Proteome of human enteroid-derived small intestinal epithelial monolayers in organoid growth medium (1 to 391 of 5478)

Small intestinal enteroids were dissociated and grown as flat epithelial monolayers for 7 days in organoid growth medium containing Wnt3a. This medium keeps cells in an immature, progenitor-like state rather than letting them mature into enterocytes.

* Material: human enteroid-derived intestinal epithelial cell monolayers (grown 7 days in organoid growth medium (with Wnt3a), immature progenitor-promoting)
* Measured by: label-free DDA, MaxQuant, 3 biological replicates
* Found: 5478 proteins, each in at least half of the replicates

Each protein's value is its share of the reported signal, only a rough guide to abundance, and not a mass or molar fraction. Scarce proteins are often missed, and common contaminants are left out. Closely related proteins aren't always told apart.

rank	symbol	description	share (ppm)	detected in
1	KRT8	Keratin, type II cytoskeletal 8	31000	3/3
2	GAPDH	Glyceraldehyde-3-phosphate dehydrogenase	24000	3/3
3	ANXA2/ANXA2P2	Annexin A2	21000	3/3
4	ACTG1	Actin, cytoplasmic 2	17000	3/3
5	KRT18	Keratin, type I cytoskeletal 18	16000	3/3
6	PKM	Pyruvate kinase PKM	13000	3/3
7	LDHA	L-lactate dehydrogenase A chain	13000	3/3
8	MYH9	Myosin-9	13000	3/3
9	ENO1	Alpha-enolase	13000	3/3
10	FASN	Fatty acid synthase	12000	3/3
11	S100A6	Protein S100-A6	9900	3/3
12	EEF1A1/EEF1A1P5	Elongation factor 1-alpha 1	9900	3/3
13	S100A11	Protein S100-A11	9100	3/3
14	PGK1	Phosphoglycerate kinase 1	8500	3/3
15	YWHAZ	14-3-3 protein zeta/delta	8000	3/3
16	TPI1	Triosephosphate isomerase	7900	3/3
17	TUBB4B	Tubulin beta-4B chain	7900	3/3
18	FLNB	Filamin-B	7800	3/3
19	H2BC4/H2BC12/H2BC14/…	Histone H2B type 1-C/E/F/G/I	7700	3/3
20	GPI	Glucose-6-phosphate isomerase	7400	3/3
21	PLEC	Plectin	6600	3/3
22	EEF2	Elongation factor 2	6500	3/3
23	ACTN4	Alpha-actinin-4	6500	3/3
24	KRT19	Keratin, type I cytoskeletal 19	6100	3/3
25	TUBA1B	Tubulin alpha-1B chain	6000	3/3
26	AHNAK	Neuroblast differentiation-associated protein AHNAK	5900	3/3
27	H2AC25/H2AC4/H2AC7	Histone H2A type 3	5700	3/3
28	CLTC	Clathrin heavy chain 1	5600	3/3
29	H3C1/H3-4/H3-5	Histone H3.1	5300	3/3
30	H3C15	Histone H3.2	5300	3/3
31	ATP5F1B	ATP synthase F(1) complex subunit beta, mitochondrial	5300	3/3
32	H4C1	Histone H4	5200	3/3
33	HSP90B1	Endoplasmin	5200	3/3
34	HSPD1	60 kDa heat shock protein, mitochondrial	5000	3/3
35	VIL1	Villin-1	4900	3/3
36	EPPK1	Epiplakin	4700	3/3
37	TAGLN2	Transgelin-2	4700	3/3
38	SPTAN1	Spectrin alpha chain, non-erythrocytic 1	4600	3/3
39	TKT	Transketolase	4500	3/3
40	HSPA8	Heat shock cognate 71 kDa protein	4300	3/3
41	MYH14	Myosin-14	3900	3/3
42	IQGAP1	Ras GTPase-activating-like protein IQGAP1	3800	3/3
43	ALDOA	Fructose-bisphosphate aldolase A	3800	3/3
44	ANXA4	Annexin A4	3700	3/3
45	P4HB	Protein disulfide-isomerase	3600	3/3
46	VCP	Transitional endoplasmic reticulum ATPase	3600	3/3
47	ATP5F1A	ATP synthase F(1) complex subunit alpha, mitochondrial	3500	3/3
48	YWHAE	14-3-3 protein epsilon	3500	3/3
49	PPIA	Peptidyl-prolyl cis-trans isomerase A	3500	3/3
50	DYNC1H1	Cytoplasmic dynein 1 heavy chain 1	3500	3/3
51	DSP	Desmoplakin	3300	3/3
52	SERPINB1	Leukocyte elastase inhibitor	3200	3/3
53	CALR	Calreticulin	3200	3/3
54	CAPNS1	Calpain small subunit 1	3200	3/3
55	CFL1	Cofilin-1	3200	3/3
56	FABP1	Fatty acid-binding protein, liver	3200	3/3
57	DPYSL2	Dihydropyrimidinase-related protein 2	3100	3/3
58	HSPA5	Endoplasmic reticulum chaperone BiP	3100	3/3
59	SFN	14-3-3 protein sigma	3000	3/3
60	PFN1	Profilin-1	2900	3/3
61	PDIA3	Protein disulfide-isomerase A3	2900	3/3
62	KRT7	Keratin, type II cytoskeletal 7	2900	3/3
63	ANXA5	Annexin A5	2800	3/3
64	EZR	Ezrin	2800	3/3
65	PGAM1	Phosphoglycerate mutase 1	2800	3/3
66	HSP90AB1	Heat shock protein HSP 90-beta	2800	3/3
67	GSN	Gelsolin	2600	3/3
68	SPTBN1	Spectrin beta chain, non-erythrocytic 1	2500	3/3
69	LDHB	L-lactate dehydrogenase B chain	2500	3/3
70	PRDX1	Peroxiredoxin-1	2400	3/3
71	HNRNPK	Heterogeneous nuclear ribonucleoprotein K	2400	3/3
72	GSTP1	Glutathione S-transferase P	2400	3/3
73	MYL6	Myosin light polypeptide 6	2300	3/3
74	ANXA3	Annexin A3	2300	3/3
75	HSPA1B/HSPA1A	Heat shock 70 kDa protein 1B	2200	3/3
76	PLS1	Plastin-1	2200	3/3
77	HSP90AA1	Heat shock protein HSP 90-alpha	2200	3/3
78	PGD	6-phosphogluconate dehydrogenase, decarboxylating	2200	3/3
79	UBA1	Ubiquitin-like modifier-activating enzyme 1	2200	3/3
80	GDI2	Rab GDP dissociation inhibitor beta	2100	3/3
81	AGR2	Anterior gradient protein 2 homolog	2000	3/3
82	YWHAB	14-3-3 protein beta/alpha	2000	3/3
83	GANAB	Neutral alpha-glucosidase AB	2000	3/3
84	MVP	Major vault protein	2000	3/3
85	PDIA6	Protein disulfide-isomerase A6	2000	3/3
86	FLNA	Filamin-A	1900	3/3
87	MDH2	Malate dehydrogenase, mitochondrial	1900	3/3
88	CTSD	Cathepsin D	1900	3/3
89	ARF1	ADP-ribosylation factor 1	1900	3/3
90	IDH1	Isocitrate dehydrogenase [NADP] cytoplasmic	1900	3/3
91	CAPN2	Calpain-2 catalytic subunit	1900	3/3
92	PRDX2	Peroxiredoxin-2	1800	3/3
93	RPN2	Dolichyl-diphosphooligosaccharide--protein glycosyltransferase subunit 2	1800	3/3
94	PDIA4	Protein disulfide-isomerase A4	1800	3/3
95	TPM4	Tropomyosin alpha-4 chain	1800	3/3
96	ANXA1	Annexin A1	1800	3/3
97	XRCC5	X-ray repair cross-complementing protein 5	1800	3/3
98	PRKDC	DNA-dependent protein kinase catalytic subunit	1700	3/3
99	EIF5A/EIF5AL1	Eukaryotic translation initiation factor 5A-1	1700	3/3
100	CCT6A	T-complex protein 1 subunit zeta	1700	3/3
101	LRPPRC	Leucine-rich PPR motif-containing protein, mitochondrial	1600	3/3
102	CTNNA1	Catenin alpha-1	1600	3/3
103	SERPINB6	Serpin B6	1600	3/3
104	ERO1A	ERO1-like protein alpha	1600	3/3
105	PTBP1	Polypyrimidine tract-binding protein 1	1600	3/3
106	ALDOC	Fructose-bisphosphate aldolase C	1600	3/3
107	CANX	Calnexin	1600	3/3
108	PPP2R1A	Serine/threonine-protein phosphatase 2A 65 kDa regulatory subunit A alpha isoform	1600	3/3
109	LMNA	Prelamin-A/C	1600	3/3
110	CCT2	T-complex protein 1 subunit beta	1600	3/3
111	YWHAG	14-3-3 protein gamma	1500	3/3
112	HNRNPA1/HNRNPA1L2/HNRNPA1L3	Heterogeneous nuclear ribonucleoprotein A1	1500	3/3
113	VCL	Vinculin	1500	3/3
114	KPNB1	Importin subunit beta-1	1500	3/3
115	NPM1	Nucleophosmin	1500	3/3
116	CAP1	Adenylyl cyclase-associated protein 1	1500	3/3
117	NDRG1	Protein NDRG1	1400	3/3
118	PFKL	ATP-dependent 6-phosphofructokinase, liver type	1400	3/3
119	PSAP	Prosaposin	1400	3/3
120	HSPA9	Stress-70 protein, mitochondrial	1300	3/3
121	CALM3/CALM2/CALM1	Calmodulin-3	1300	3/3
122	ACTC1/ACTA1	Actin, alpha cardiac muscle 1	1300	3/3
123	VDAC1	Non-selective voltage-gated ion channel VDAC1	1300	3/3
124	AKR1C3	Aldo-keto reductase family 1 member C3	1300	3/3
125	RPLP1	Large ribosomal subunit protein P1	1300	3/3
126	PDCD6IP	Programmed cell death 6-interacting protein	1300	3/3
127	CCT7	T-complex protein 1 subunit eta	1300	3/3
128	HADHA	Trifunctional enzyme subunit alpha, mitochondrial	1200	3/3
129	TCP1	T-complex protein 1 subunit alpha	1200	3/3
130	PHGDH	D-3-phosphoglycerate dehydrogenase	1200	3/3
131	CCT5	T-complex protein 1 subunit epsilon	1200	3/3
132	LGALS4	Galectin-4	1200	3/3
133	YWHAQ	14-3-3 protein theta	1200	3/3
134	CLIC1	Chloride intracellular channel protein 1	1200	3/3
135	ALDH2	Aldehyde dehydrogenase, mitochondrial	1200	3/3
136	JUP	Junction plakoglobin	1200	3/3
137	ACAT2	Acetyl-CoA acetyltransferase, cytosolic	1200	3/3
138	SLC25A6	ADP/ATP translocase 3	1200	3/3
139	HNRNPA2B1	Heterogeneous nuclear ribonucleoproteins A2/B1	1200	3/3
140	PHB1	Prohibitin 1	1200	3/3
141	RPN1	Dolichyl-diphosphooligosaccharide--protein glycosyltransferase subunit 1	1200	3/3
142	XRCC6	X-ray repair cross-complementing protein 6	1200	3/3
143	ACLY	ATP-citrate synthase	1100	3/3
144	CSE1L	Exportin-2	1100	3/3
145	ARF4	ADP-ribosylation factor 4	1100	3/3
146	NPEPPS	Puromycin-sensitive aminopeptidase	1100	3/3
147	ACTN1	Alpha-actinin-1	1100	3/3
148	CCT3	T-complex protein 1 subunit gamma	1100	3/3
149	CCT4	T-complex protein 1 subunit delta	1100	3/3
150	ITGB4	Integrin beta-4	1100	3/3
151	ECHS1	Enoyl-CoA hydratase, mitochondrial	1100	3/3
152	MYL12B	Myosin regulatory light chain 12B	1100	3/3
153	CYP51A1	Lanosterol 14-alpha demethylase	1100	3/3
154	ANXA6	Annexin A6	1100	3/3
155	FBP1	Fructose-1,6-bisphosphatase 1	1100	3/3
156	TUBB	Tubulin beta chain	1100	3/3
157	RPS7	Small ribosomal subunit protein eS7	1000	3/3
158	CAND1	Cullin-associated NEDD8-dissociated protein 1	1000	3/3
159	RPL7	Large ribosomal subunit protein uL30	1000	3/3
160	H3-3A	Histone H3.3	1000	3/3
161	PFKP	ATP-dependent 6-phosphofructokinase, platelet type	1000	3/3
162	AARS1	Alanine--tRNA ligase, cytoplasmic	1000	3/3
163	INF2	Inverted formin-2	1000	3/3
164	ALDH1A1	Aldehyde dehydrogenase 1A1	1000	3/3
165	PRDX6	Peroxiredoxin-6	990	3/3
166	CES2	Cocaine esterase	980	3/3
167	ENO2	Gamma-enolase	970	3/3
168	RNH1	Ribonuclease inhibitor	940	3/3
169	CAPN1	Calpain-1 catalytic subunit	930	3/3
170	RPS2	Small ribosomal subunit protein uS5	930	3/3
171	EEF1G	Elongation factor 1-gamma	930	3/3
172	ATP1A1	Sodium/potassium-transporting ATPase subunit alpha-1	930	3/3
173	COPG1	Coatomer subunit gamma-1	910	3/3
174	CA9	Carbonic anhydrase 9	910	3/3
175	DHX9	ATP-dependent RNA helicase A	910	3/3
176	NCL	Nucleolin	910	3/3
177	CNDP2	Cytosolic non-specific dipeptidase	900	3/3
178	LGALS3BP	Galectin-3-binding protein	900	3/3
179	TLN1	Talin-1	890	3/3
180	IDH2	Isocitrate dehydrogenase [NADP], mitochondrial	880	3/3
181	PAICS	Bifunctional phosphoribosylaminoimidazole carboxylase/phosphoribosylaminoimidazole succinocarboxamide synthetase	880	3/3
182	PRDX5	Peroxiredoxin-5, mitochondrial	880	3/3
183	CCT8	T-complex protein 1 subunit theta	870	3/3
184	COPA	Coatomer subunit alpha	870	3/3
185	ACAA2	3-ketoacyl-CoA thiolase, mitochondrial	860	3/3
186	ACADVL	Very long-chain specific acyl-CoA dehydrogenase, mitochondrial	850	3/3
187	H2AC21	Histone H2A type 2-B	850	3/3
188	RPS27A/UBC	Ubiquitin-ribosomal protein eS31 fusion protein	850	3/3
189	ATIC	Bifunctional purine biosynthesis protein ATIC	850	3/3
190	WDR1	WD repeat-containing protein 1	850	3/3
191	PARK7	Parkinson disease protein 7	840	3/3
192	GCN1	Stalled ribosome sensor GCN1	840	3/3
193	WIPI1	WD repeat domain phosphoinositide-interacting protein 1	840	2/3
194	PYGB	Glycogen phosphorylase, brain form	840	3/3
195	UBR4	E3 ubiquitin-protein ligase UBR4	830	3/3
196	OLFM4	Olfactomedin-4	830	3/3
197	PPA1	Inorganic pyrophosphatase	830	3/3
198	ACO1	Cytoplasmic aconitate hydratase	830	3/3
199	GSTM3	Glutathione S-transferase Mu 3	820	3/3
200	EPRS1	Bifunctional glutamate/proline--tRNA ligase	820	3/3
201	DSTN	Destrin	820	3/3
202	PHB2	Prohibitin-2	810	3/3
203	FDPS	Farnesyl pyrophosphate synthase	810	3/3
204	S100A14	Protein S100-A14	800	3/3
205	EIF4A1	Eukaryotic initiation factor 4A-I	790	3/3
206	ACSL5	Long-chain-fatty-acid--CoA ligase 5	790	3/3
207	ACSS2	Acetyl-coenzyme A synthetase, cytoplasmic	790	3/3
208	ESYT1	Extended synaptotagmin-1	780	3/3
209	DNM2	Dynamin-2	780	3/3
210	NQO1	NAD(P)H dehydrogenase [quinone] 1	780	3/3
211	RAB1B	Ras-related protein Rab-1B	770	3/3
212	PPP1CB	Serine/threonine-protein phosphatase PP1-beta catalytic subunit	770	3/3
213	NIBAN2	Protein Niban 2	770	3/3
214	CAT	Catalase	760	3/3
215	COPB1	Coatomer subunit beta	750	3/3
216	AK2	Adenylate kinase 2, mitochondrial	750	3/3
217	HNRNPU	Heterogeneous nuclear ribonucleoprotein U	750	3/3
218	TST	Thiosulfate sulfurtransferase	730	3/3
219	VDAC2	Non-selective voltage-gated ion channel VDAC2	730	3/3
220	TXN	Thioredoxin	730	3/3
221	CAPZB	F-actin-capping protein subunit beta	730	3/3
222	CS	Citrate synthase, mitochondrial	730	3/3
223	APRT	Adenine phosphoribosyltransferase	720	3/3
224	ERP29	Endoplasmic reticulum resident protein 29	720	3/3
225	RPS15	Small ribosomal subunit protein uS19	720	3/3
226	MYOF	Myoferlin	710	3/3
227	PDLIM1	PDZ and LIM domain protein 1	710	3/3
228	HYOU1	Hypoxia up-regulated protein 1	700	3/3
229	ETFA	Electron transfer flavoprotein subunit alpha, mitochondrial	700	3/3
230	S100A16	Protein S100-A16	700	3/3
231	ARPC2	Actin-related protein 2/3 complex subunit 2	700	3/3
232	ACO2	Aconitate hydratase, mitochondrial	690	3/3
233	PRDX3	Thioredoxin-dependent peroxide reductase, mitochondrial	690	3/3
234	NAMPT	Nicotinamide phosphoribosyltransferase	680	3/3
235	B2M	Beta-2-microglobulin	680	3/3
236	ALDH18A1	Delta-1-pyrroline-5-carboxylate synthase	680	3/3
237	GMDS	GDP-mannose 4,6 dehydratase	680	3/3
238	FSCN1	Fascin	680	3/3
239	RRBP1	Ribosome-binding protein 1	680	3/3
240	EEF1B2	Elongation factor 1-beta	680	3/3
241	CTNND1	Catenin delta-1	680	3/3
242	SND1	Staphylococcal nuclease domain-containing protein 1	680	3/3
243	TUFM	Elongation factor Tu, mitochondrial	670	3/3
244	LYZ	Lysozyme C	670	3/3
245	RPLP0	Large ribosomal subunit protein uL10	660	3/3
246	RPS4X	Small ribosomal subunit protein eS4, X isoform	660	3/3
247	ATP2A2	Sarcoplasmic/endoplasmic reticulum calcium ATPase 2	660	3/3
248	XPO1	Exportin-1	660	3/3
249	UGP2	UTP--glucose-1-phosphate uridylyltransferase	650	3/3
250	GARS1	Glycine--tRNA ligase	640	3/3
251	OLA1	Obg-like ATPase 1	640	3/3
252	RPS19	Small ribosomal subunit protein eS19	640	3/3
253	FH	Fumarate hydratase, mitochondrial	630	3/3
254	NME2	Nucleoside diphosphate kinase B	630	3/3
255	HSD17B4	Peroxisomal multifunctional enzyme type 2	630	3/3
256	RPS5	Small ribosomal subunit protein uS7	630	3/3
257	PSMD1	26S proteasome non-ATPase regulatory subunit 1	630	3/3
258	HADH	Hydroxyacyl-coenzyme A dehydrogenase, mitochondrial	630	3/3
259	HUWE1	E3 ubiquitin-protein ligase HUWE1	620	3/3
260	ABCD3	ATP-binding cassette sub-family D member 3	620	3/3
261	POR	NADPH--cytochrome P450 reductase	620	3/3
262	OAT	Ornithine aminotransferase, mitochondrial	620	3/3
263	RPL22	Large ribosomal subunit protein eL22	620	3/3
264	RPL3	Large ribosomal subunit protein uL3	620	3/3
265	UGDH	UDP-glucose 6-dehydrogenase	610	3/3
266	TPM1	Tropomyosin alpha-1 chain	610	3/3
267	RHOC	Rho-related GTP-binding protein RhoC	610	3/3
268	UBE2L3	Ubiquitin-conjugating enzyme E2 L3	610	3/3
269	RAP1B/RAP1BL	Ras-related protein Rap-1b	610	3/3
270	LMNB1	Lamin-B1	600	3/3
271	AP2B1	AP-2 complex subunit beta	600	3/3
272	STOML2	Stomatin-like protein 2, mitochondrial	590	3/3
273	DPP3	Dipeptidyl peptidase 3	590	3/3
274	SDHA	Succinate dehydrogenase [ubiquinone] flavoprotein subunit, mitochondrial	590	3/3
275	PSMD11	26S proteasome non-ATPase regulatory subunit 11	590	3/3
276	PABPC1	Polyadenylate-binding protein 1	580	3/3
277	ECH1	Delta(3,5)-Delta(2,4)-dienoyl-CoA isomerase, mitochondrial	580	3/3
278	LLGL2	LLGL scribble cell polarity complex component 2	580	3/3
279	CYCS	Cytochrome c	580	3/3
280	PSMA2	Proteasome subunit alpha type-2	580	3/3
281	RPS12	Small ribosomal subunit protein eS12	570	3/3
282	PREP	Prolyl endopeptidase	570	3/3
283	MOGS	Mannosyl-oligosaccharide glucosidase	570	3/3
284	HSPG2	Basement membrane-specific heparan sulfate proteoglycan core protein	570	3/3
285	SFXN1	Sideroflexin-1	570	3/3
286	CDH17	Cadherin-17	570	3/3
287	PSME2	Proteasome activator complex subunit 2	570	3/3
288	MIF	Macrophage migration inhibitory factor	560	3/3
289	ARHGDIA	Rho GDP-dissociation inhibitor 1	560	3/3
290	AHCY	Adenosylhomocysteinase	560	3/3
291	AK1	Adenylate kinase isoenzyme 1	560	3/3
292	STIP1	Stress-induced-phosphoprotein 1	560	3/3
293	RPL8	Large ribosomal subunit protein uL2	560	3/3
294	SOD1	Superoxide dismutase [Cu-Zn]	560	3/3
295	RPS17	Small ribosomal subunit protein eS17	560	3/3
296	FDFT1	Squalene synthase	560	3/3
297	SF3B1	Splicing factor 3B subunit 1	560	3/3
298	ALDH7A1	Alpha-aminoadipic semialdehyde dehydrogenase	550	3/3
299	SLC25A3	Solute carrier family 25 member 3	550	3/3
300	AP1B1	AP-1 complex subunit beta-1	550	3/3
301	TARS1	Threonine--tRNA ligase 1, cytoplasmic	550	3/3
302	LTA4H	Leukotriene A-4 hydrolase	550	3/3
303	RPL9	Large ribosomal subunit protein uL6	540	3/3
304	HSPA4	Heat shock 70 kDa protein 4	540	3/3
305	LMAN1	Protein ERGIC-53	540	3/3
306	HNRNPL	Heterogeneous nuclear ribonucleoprotein L	540	3/3
307	ACTR3	Actin-related protein 3	540	3/3
308	P4HA1	Prolyl 4-hydroxylase subunit alpha-1	540	3/3
309	PEBP1	Phosphatidylethanolamine-binding protein 1	540	3/3
310	RPS23	Small ribosomal subunit protein uS12	530	3/3
311	RARS1	Arginine--tRNA ligase, cytoplasmic	530	3/3
312	OGDH	2-oxoglutarate dehydrogenase complex component E1	530	3/3
313	HEXB	Beta-hexosaminidase subunit beta	530	3/3
314	ANXA11	Annexin A11	530	3/3
315	ALDH3A2	Aldehyde dehydrogenase family 3 member A2	520	3/3
316	PDXK	Pyridoxal kinase	520	3/3
317	DDX39B	Spliceosome RNA helicase DDX39B	520	3/3
318	PSMD2	26S proteasome non-ATPase regulatory subunit 2	520	3/3
319	H1-2	Histone H1.2	520	3/3
320	PSME1	Proteasome activator complex subunit 1	520	3/3
321	RPL7A	Large ribosomal subunit protein eL8	520	3/3
322	HSD17B12	Very-long-chain 3-oxoacyl-CoA reductase	510	3/3
323	DDOST	Dolichyl-diphosphooligosaccharide--protein glycosyltransferase 48 kDa subunit	510	3/3
324	RPSA	Small ribosomal subunit protein uS2	510	3/3
325	FXN	Frataxin, mitochondrial	510	3/3
326	IPO5	Importin-5	510	3/3
327	ANXA10	Annexin A10	500	3/3
328	EIF3A	Eukaryotic translation initiation factor 3 subunit A	500	3/3
329	CKMT1A	Creatine kinase U-type, mitochondrial	500	3/3
330	RAB7A	Ras-related protein Rab-7a	500	3/3
331	MATR3	Matrin-3	490	3/3
332	UGGT1	UDP-glucose:glycoprotein glucosyltransferase 1	490	3/3
333	CBR1	Carbonyl reductase [NADPH] 1	490	3/3
334	PGM1	Phosphoglucomutase-1	490	3/3
335	ITGB1	Integrin beta-1	490	3/3
336	ACAA1	3-ketoacyl-CoA thiolase, peroxisomal	490	3/3
337	STK39	STE20/SPS1-related proline-alanine-rich protein kinase	490	3/3
338	ITGA6	Integrin alpha-6	480	3/3
339	RPS3A	Small ribosomal subunit protein eS1	480	3/3
340	CDC42	Cell division control protein 42 homolog	480	3/3
341	SURF4	Surfeit locus protein 4	480	3/3
342	HNRNPH1	Heterogeneous nuclear ribonucleoprotein H	480	3/3
343	ATP5PO	ATP synthase peripheral stalk subunit OSCP, mitochondrial	480	3/3
344	SH3BGRL3	SH3 domain-binding glutamic acid-rich-like protein 3	470	3/3
345	CMPK1	UMP-CMP kinase	470	3/3
346	DSG2	Desmoglein-2	470	3/3
347	BZW1	eIF5-mimic protein 2	470	3/3
348	ACOX1	Peroxisomal acyl-coenzyme A oxidase 1	470	3/3
349	CHMP4B	Charged multivesicular body protein 4b	470	3/3
350	IPO7	Importin-7	470	3/3
351	MACROH2A1	Core histone macro-H2A.1	470	3/3
352	SNRNP200	U5 small nuclear ribonucleoprotein 200 kDa helicase	460	3/3
353	TXNDC5	Thioredoxin domain-containing protein 5	460	3/3
354	DHX15	ATP-dependent RNA helicase DHX15	460	3/3
355	RPL4	Large ribosomal subunit protein uL4	460	3/3
356	CPNE1	Copine-1	460	3/3
357	SHMT2	Serine hydroxymethyltransferase, mitochondrial	460	3/3
358	PAFAH1B2	Platelet-activating factor acetylhydrolase IB subunit alpha2	460	3/3
359	TPM3	Tropomyosin alpha-3 chain	450	3/3
360	RPS14	Small ribosomal subunit protein uS11	450	3/3
361	UQCRFS1/UQCRFS1P1	Cytochrome b-c1 complex subunit Rieske, mitochondrial	450	3/3
362	SLC25A24	Mitochondrial adenyl nucleotide antiporter SLC25A24	450	3/3
363	GLO1	Lactoylglutathione lyase	450	3/3
364	NAPRT	Nicotinate phosphoribosyltransferase	450	3/3
365	GNAI2	Guanine nucleotide-binding protein G(i) subunit alpha-2	450	3/3
366	COPE	Coatomer subunit epsilon	450	3/3
367	MTHFD1	C-1-tetrahydrofolate synthase, cytoplasmic	450	3/3
368	SKP1	S-phase kinase-associated protein 1	450	3/3
369	CAPG	Macrophage-capping protein	440	3/3
370	SYNCRIP	Heterogeneous nuclear ribonucleoprotein Q	440	3/3
371	TMOD3	Tropomodulin-3	440	3/3
372	IMMT	MICOS complex subunit MIC60	440	3/3
373	LONP1	Lon protease homolog, mitochondrial	440	3/3
374	C1QBP	Complement component 1 Q subcomponent-binding protein, mitochondrial	430	3/3
375	H2AC20/H2AC18	Histone H2A type 2-C	430	3/3
376	HK2	Hexokinase-2	430	3/3
377	COMT	Catechol O-methyltransferase	430	3/3
378	RACK1	Small ribosomal subunit protein RACK1	430	3/3
379	IARS1	Isoleucine--tRNA ligase, cytoplasmic	430	3/3
380	EPCAM	Epithelial cell adhesion molecule	430	3/3
381	ESD	S-formylglutathione hydrolase	420	3/3
382	DDX3X	ATP-dependent RNA helicase DDX3X	420	3/3
383	PNP	Purine nucleoside phosphorylase	420	3/3
384	PRPF8	Pre-mRNA-processing-splicing factor 8	420	3/3
385	CAST	Calpastatin	420	3/3
386	PIGR	Polymeric immunoglobulin receptor	410	3/3
387	HADHB	Trifunctional enzyme subunit beta, mitochondrial	410	3/3
388	FKBP1A	Peptidyl-prolyl cis-trans isomerase FKBP1A	410	3/3
389	MDH1	Malate dehydrogenase, cytoplasmic	410	3/3
390	ABRACL	Costars family protein ABRACL	410	3/3
391	CD9	CD9 antigen	410	3/3

Keratins 8, 18 and 19 rank high alongside villin, the signature of a simple columnar intestinal epithelium. Glycolytic enzymes such as GAPDH, pyruvate kinase, lactate dehydrogenase A and enolase are also among the most abundant proteins, along with fatty acid synthase.